Plasmodium falciparum PF3D7_1326400 – Translation initiation factor eIF2B subunit gamma

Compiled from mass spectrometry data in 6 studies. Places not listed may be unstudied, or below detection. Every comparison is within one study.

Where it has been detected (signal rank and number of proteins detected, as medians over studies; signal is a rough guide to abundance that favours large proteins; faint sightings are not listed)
  asexual blood stage (Plasmodium falciparum with Homo sapiens)	#1000 of 5900 (1 study)
  cultured cells	#1200 of 3800 (2 studies, 1000 to 1300)
  cultured cells (Plasmodium falciparum with Homo sapiens)	#1700 of 2600 (1 study)
  gametocytes	#2000 of 3300 (2 studies, 1500 to 2500)

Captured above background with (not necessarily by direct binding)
  PfSAMS-GFP-BirA pull-down vs wild-type NF54 control pull-down, in streptavidin pull-downs from schizont-stage Plasmodium falciparum NF54 parasites cultured in human erythrocytes: quantified only in PfSAMS BioID (n=3)